**Profilin-1 (Pfn1) in Mus musculus [P62962] (entries 1 to 211 of 634)**

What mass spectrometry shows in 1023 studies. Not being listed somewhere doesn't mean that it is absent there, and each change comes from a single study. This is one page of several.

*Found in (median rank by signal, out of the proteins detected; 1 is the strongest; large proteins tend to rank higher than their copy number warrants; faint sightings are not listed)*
Hoxb8-derived macrophages — rank 8 of 5100 (2 studies, 6 to 11)
splenic marginal zone B cells — rank 11 of 4900 (1 study)
marginal zone B cells — rank 11 of 4900 (1 study)
γδT17 cells — rank 14 of 6100 (1 study)
blood myeloid cells — rank 14 of 6000 (1 study)
activated B cells — rank 16 of 7800 (2 studies, 9 to 23)
spleen T cells — rank 11 of 3300 (1 study)
natural killer cells — rank 14 of 4600 (2 studies, 6 to 21)
cultured microglia — rank 17 of 7000 (1 study)
splenic red pulp macrophages — rank 17 of 6400 (1 study)
BMA3.1A7 cells — rank 16 of 5500 (1 study)
Hepa 1-6 cells — rank 18 of 6100 (2 studies, 7 to 29)
preMegE bone marrow progenitors — rank 15 of 4200 (1 study)
CD4+ T cells — rank 19 of 6100 (9 studies, middle half 9 to 41)
spleen — rank 19 of 6100 (13 studies, middle half 13 to 29)
B cells — rank 19 of 6000 (3 studies, 19 to 38)
thymus — rank 22 of 7800 (3 studies, 17 to 29)
activated splenocytes — rank 18 of 5000 (1 study)
microglia — rank 20 of 6000 (9 studies, middle half 10 to 48)
spinal cord macrophages — rank 24 of 8400 (1 study)
blood basophils — rank 16 of 3700 (1 study)
preCFU-E bone marrow progenitors — rank 19 of 4400 (1 study)
cytotoxic T cells — rank 24 of 6600 (5 studies, 23 to 54)
immortalized bone marrow-derived macrophages — rank 20 of 4400 (5 studies, 12 to 39)
monocytic MDSCs — rank 13 of 1900 (1 study)
lung adenocarcinoma cells — rank 23 of 5500 (1 study)
IMG microglial cells — rank 28 of 7700 (2 studies, 18 to 37)
bone marrow inflammatory monocytes — rank 26 of 6700 (1 study)
peritoneal macrophages — rank 27 of 6800 (1 study)
spleen B cells — rank 26 of 5900 (2 studies, 25 to 26)
pancreatic cancer organoids — rank 24 of 5100 (1 study)
C2C12 myoblasts — rank 14 of 1700 (1 study)
BV-2 cells — rank 27 of 6000 (5 studies, 18 to 110)
leukemia stem cells — rank 28 of 6100 (2 studies, 24 to 31)
CD8+ T cells — rank 30 of 6500 (15 studies, middle half 24 to 52)
C2C12 cells — rank 30 of 6100 (2 studies, 23 to 36)
Hoxb8-derived neutrophils — rank 24 of 3900 (1 study)
small intestine — rank 28 of 5200 (3 studies, 21 to 67)
activated T cells — rank 19 of 2300 (1 study)
LSK hematopoietic stem and progenitor cells — rank 16 of 1500 (1 study)
T-cell blasts — rank 27 of 4100 (1 study)
cortical GFP-negative cells — rank 26 of 3900 (2 studies, 24 to 29)
naive CD4+ T cells — rank 25 of 3100 (3 studies, 21 to 91)
calvaria — rank 31 of 4600 (1 study)
forearm bone — rank 37 of 6400 (1 study)
hepatoma cells — rank 43 of 8600 (1 study)
bone marrow — rank 24 of 2600 (5 studies, 20 to 55)
ML-1 cells — rank 40 of 7000 (1 study)
hematopoietic progenitor cells — rank 39 of 6600 (1 study)
gonadal white adipocytes — rank 42 of 7600 (1 study)
granulosa cells — rank 28 of 3200 (1 study)
C2C12 myotubes — rank 30 of 3700 (4 studies, 5 to 300)
RAW264.7 cells (Mus musculus with Streptococcus suis) — rank 27 of 2800 (1 study)
pluripotent stem cells — rank 43 of 7000 (1 study)
CGR8 cells — rank 40 of 6000 (1 study)
macrophages — rank 38 of 5500 (2 studies, 31 to 46)
naive CD8+ T cells — rank 36 of 4700 (2 studies, 26 to 47)
pelvis — rank 42 of 6100 (1 study)
aortic root — rank 27 of 2400 (1 study)
bone marrow-derived macrophages — rank 34 of 3600 (13 studies, middle half 22 to 61)
MutuDC cells — rank 46 of 6400 (1 study)
mini-oocytes — rank 46 of 6000 (1 study)
AML12 cells — rank 38 of 4100 (3 studies, 32 to 81)
bEnd.3 cells — rank 44 of 5300 (2 studies, 14 to 73)
bone marrow stromal cells — rank 17 of 800 (1 study)
calvarial osteoblasts — rank 42 of 4800 (1 study)
large intestine — rank 53 of 7300 (1 study)
alveolar macrophages — rank 40 of 4000 (1 study)
embryonic cerebral cortex — rank 50 of 6200 (2 studies, 46 to 54)
stomach — rank 57 of 7700 (3 studies, 42 to 100)
bone marrow-derived dendritic cells — rank 35 of 2900 (2 studies, 16 to 54)
pancreatic cancer cells — rank 57 of 7100 (1 study)
preosteoclasts — rank 51 of 5600 (1 study)
iKras PDAC cells — rank 49 of 5100 (1 study)
pre-B cells — rank 38 of 3000 (2 studies, 34 to 41)
peritoneal mast cells — rank 47 of 4700 (1 study)
RAW264.7 cells — rank 43 of 3800 (6 studies, 17 to 160)
Hoxb8 progenitor cells — rank 48 of 4800 (1 study)
Ba/F3 cells — rank 49 of 4900 (3 studies, 30 to 80)
kidney abscess (Mus musculus with Staphylococcus aureus) — rank 32 of 2100 (1 study)
intestinal dendritic cells — rank 17 of 580 (1 study)
mast cells — rank 58 of 6600 (1 study)
Pfa1 cells — rank 46 of 4100 (1 study)
bone marrow neutrophils — rank 44 of 3700 (4 studies, 37 to 83)
bone marrow-derived dendritic cells (Mus musculus with Murine coronavirus) — rank 38 of 2600 (1 study)
liver sinusoidal endothelial cells — rank 62 of 6500 (1 study)
bone marrow pro/pre-B cells — rank 50 of 4200 (1 study)
RIL-175 cells — rank 34 of 1900 (1 study)
3T3-L1 adipocytes — rank 44 of 3000 (1 study)
embryonic fibroblasts — rank 57 of 5000 (25 studies, middle half 30 to 93)
bone marrow-derived macrophages (Mus musculus with Mycobacterium avium) — rank 38 of 2100 (1 study)
Pfa1 embryonic fibroblasts — rank 36 of 1900 (1 study)
splenic CD4+ T cells — rank 34 of 1700 (1 study)
lung neutrophils — rank 56 of 4000 (2 studies, 43 to 69)
T cells — rank 64 of 5100 (4 studies, 11 to 170)
bone marrow monocytes — rank 58 of 4100 (1 study)
AML cells — rank 70 of 5600 (1 study)
small intestine epithelium — rank 62 of 4200 (2 studies, 34 to 89)
gastruloids — rank 69 of 5000 (1 study)
neuroblastoma tumor — rank 90 of 8200 (2 studies, 53 to 130)
peritoneal exudate cells — rank 69 of 4700 (1 study)
colon — rank 58 of 3300 (12 studies, middle half 48 to 77)
cancer-associated fibroblasts — rank 78 of 5500 (1 study)
aorta — rank 58 of 2800 (6 studies, 49 to 99)
fetal liver HSPCs — rank 68 of 3800 (1 study)
lymph node T cells — rank 93 of 7000 (1 study)
activated CD4+ T cells — rank 76 of 4600 (2 studies, 71 to 81)
hematopoietic stem cells — rank 44 of 1500 (3 studies, 23 to 120)
CT26 cells — rank 52 of 2100 (1 study)
sublingual gland — rank 71 of 3900 (1 study)
femur — rank 70 of 3700 (2 studies, 48 to 92)
colon (Mus musculus with Citrobacter rodentium) — rank 80 of 4700 (1 study)
intestinal epithelial cells — rank 100 of 7300 (1 study)
lens — rank 66 of 3100 (2 studies, 42 to 91)
CLU177 cells — rank 78 of 4100 (1 study)
superior mesenteric artery — rank 60 of 2400 (1 study)
abscess interface (Mus musculus with Staphylococcus aureus) — rank 58 of 2200 (1 study)
blood progenitor cells — rank 110 of 8300 (1 study)
reprogrammed hepatocytes — rank 77 of 3800 (1 study)
cardiac outflow tract — rank 99 of 6200 (1 study)
cecum — rank 82 of 4200 (1 study)
Th2 cells — rank 110 of 7200 (2 studies, 100 to 110)
renal proximal tubule cells — rank 58 of 2000 (1 study)
paw skin — rank 110 of 6900 (2 studies, 97 to 120)
inhibitory forebrain neurons — rank 80 of 3800 (1 study)
GT1-7 cells — rank 80 of 3700 (1 study)
prostate — rank 73 of 3100 (2 studies)
Paneth cells — rank 89 of 4600 (1 study)
subcutaneous white adipose tissue — rank 100 of 6100 (3 studies, 51 to 130)
embryo — rank 99 of 5400 (2 studies, 85 to 110)
ovary — rank 110 of 6900 (2 studies, 64 to 160)
cortical astrocytes — rank 47 of 1200 (1 study)
retinal progenitor cells — rank 96 of 4700 (1 study)
immortalized macrophages — rank 82 of 3400 (2 studies, 76 to 88)
small cell lung cancer cells — rank 110 of 5700 (1 study)
adipose tissue — rank 110 of 6500 (1 study)
NCU10K cells — rank 84 of 3600 (1 study)
NIH-3T3 cells — rank 90 of 4100 (10 studies, middle half 44 to 180)
myeloid-derived suppressor cells — rank 26 of 340 (1 study)
hepatocellular carcinoma tumor — rank 47 of 1100 (1 study)
LLC cells — rank 110 of 5500 (1 study)
lung — rank 100 of 5000 (22 studies, middle half 52 to 210)
head — rank 110 of 5800 (1 study)
MPC3 cells — rank 73 of 2500 (1 study)
Paneth cells (Mus musculus with Salmonella enterica) — rank 99 of 4600 (1 study)
LM3 cells — rank 110 of 5800 (1 study)
PMJ2-R cells — rank 29 of 370 (1 study)
somites — rank 130 of 7500 (1 study)
pancreatic epithelial cells — rank 110 of 5400 (1 study)
glomeruli — rank 150 of 9700 (1 study)
lens fiber cells — rank 74 of 2300 (1 study)
embryonic stem cells — rank 110 of 5000 (25 studies, middle half 72 to 190)
muscle satellite cells — rank 81 of 2700 (1 study)
anterior presomitic mesoderm — rank 140 of 7500 (1 study)
pericytes — rank 110 of 5000 (1 study)
cochlea — rank 57 of 1300 (1 study)
intestine — rank 120 of 6000 (4 studies, 42 to 260)
tenocytes — rank 130 of 6200 (1 study)
pancreatic ductal adenocarcinoma xenograft (Homo sapiens with Mus musculus) — rank 86 of 2800 (1 study)
osteoclasts — rank 96 of 3400 (1 study)
full-grown oocytes — rank 93 of 3200 (2 studies, 49 to 140)
lineage-negative bone marrow cells — rank 100 of 4000 (1 study)
epididymal white adipose tissue — rank 120 of 4800 (5 studies, 79 to 660)
bone marrow myeloid cells — rank 29 of 300 (1 study)
liver-recruited macrophages — rank 120 of 4600 (1 study)
mIMCD-3 cells — rank 120 of 5100 (2 studies, 67 to 170)
oocytes and preimplantation embryos — rank 87 of 2600 (1 study)
neocortex — rank 120 of 5100 (1 study)
gonadal adipose tissue — rank 140 of 6400 (1 study)
ileum (Mus musculus with Schistosoma mansoni) — rank 56 of 1100 (1 study)
cortical projection neurons — rank 66 of 1400 (1 study)
primary myoblasts — rank 120 of 5000 (2 studies, 13 to 240)
posterior presomitic mesoderm — rank 150 of 7400 (1 study)
nucleus pulposus — rank 120 of 4300 (1 study)
distal colon — rank 140 of 6000 (1 study)
embryo head — rank 160 of 7400 (1 study)
round spermatids — rank 140 of 6100 (2 studies, 110 to 180)
thoracic aorta — rank 120 of 4400 (2 studies, 50 to 190)
colonic mucus — rank 74 of 1500 (1 study)
intestinal organoids — rank 130 of 4600 (3 studies, 130 to 150)
MEF cells — rank 140 of 5100 (1 study)
subcutaneous adipose tissue — rank 150 of 6200 (2 studies, 74 to 230)
Neuro-2a cells — rank 140 of 5200 (4 studies, 83 to 310)
dorsal root ganglion macrophages — rank 85 of 1900 (1 study)
neural progenitor cells — rank 96 of 2400 (3 studies, 69 to 120)
peripheral nerve — rank 110 of 2900 (1 study)
glomerulus — rank 130 of 4200 (5 studies, 24 to 400)
fibroblasts — rank 160 of 6400 (2 studies, 150 to 170)
submandibular gland — rank 130 of 3900 (1 study)
mammary xenograft tumor (Homo sapiens with Mus musculus) — rank 180 of 8100 (1 study)
visceral adipose tissue — rank 160 of 6300 (2 studies, 70 to 260)
skin — rank 110 of 2600 (4 studies, 56 to 300)
astrocytes — rank 170 of 6800 (2 studies, 87 to 260)
pancreas — rank 150 of 4800 (4 studies, 130 to 290)
J774A.1 cells — rank 120 of 3200 (2 studies, 17 to 220)
lung fibroblasts — rank 180 of 7100 (1 study)
tail tendon — rank 100 of 2300 (1 study)
spermatocytes — rank 180 of 7000 (1 study)
lung tumor — rank 150 of 5000 (2 studies, 130 to 180)
1-cell embryo — rank 96 of 2000 (2 studies, 95 to 98)
kidney glomerulus — rank 200 of 8800 (1 study)
sciatic nerve — rank 160 of 5500 (6 studies, 110 to 850)
saliva — rank 110 of 2700 (1 study)
spermatogonia — rank 170 of 5900 (2 studies, 93 to 250)
small mesenteric artery — rank 73 of 1100 (1 study)
2-cell embryo — rank 96 of 1800 (2 studies, 79 to 110)
mammary tumor cells — rank 120 of 2800 (2 studies, 52 to 180)
cortical thymic epithelial cells — rank 120 of 2900 (1 study)
germinal vesicle oocytes — rank 140 of 3800 (2 studies, 120 to 160)
Y1 cells — rank 130 of 3400 (1 study)
proximal colon — rank 180 of 5900 (1 study)